gly-3 (Polypeptide N-acetylgalactosaminyltransferase 3) in Caenorhabditis elegans

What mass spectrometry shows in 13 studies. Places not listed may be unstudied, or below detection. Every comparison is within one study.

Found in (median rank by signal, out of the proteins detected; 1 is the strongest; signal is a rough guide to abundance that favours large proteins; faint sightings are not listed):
- L4 larva: #2300 of 6000 (1 study)
- young adult: #2400 of 5200 (2 studies, 2100 to 2700)
- whole animal: #2700 of 5500 (2 studies, 1800 to 3700)
- whole organism: #2500 of 3800 (3 studies, 2000 to 3100)
- whole body: #3100 of 5200 (5 studies, 1400 to 3500)

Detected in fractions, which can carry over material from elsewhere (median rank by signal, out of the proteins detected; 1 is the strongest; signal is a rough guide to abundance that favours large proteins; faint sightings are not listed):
- L4 larva, mitochondria: #970 of 5900 (1 study)

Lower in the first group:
- day 6 vs day 0, wild type, in insoluble protein aggregates from Caenorhabditis elegans: 1.7× (n=3)
- day 5 vs day 1 of adulthood, wild type, in whole adult C. elegans worms: 3.3× (n=4)
- daf-2(e1370) vs wild type, both at day 15 of adulthood, in whole adult C. elegans worms: quantified only in WT day 15 (n=4)